## CCT4 (T-complex protein 1 subunit delta), Chlorocebus sabaeus [A0A0D9RQ73]

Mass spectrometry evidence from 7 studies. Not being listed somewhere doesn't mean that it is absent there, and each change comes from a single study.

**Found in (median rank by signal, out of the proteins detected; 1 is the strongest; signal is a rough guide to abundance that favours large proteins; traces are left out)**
• COS-7 cells	no. 170 of 7900 (1 study)
• Vero E6 cells (Chlorocebus sabaeus with Severe acute respiratory syndrome coronavirus 2)	no. 140 of 2900 (6 studies, 79 to 320)
• Vero E6 cells	no. 190 of 5100 (2 studies, 56 to 320)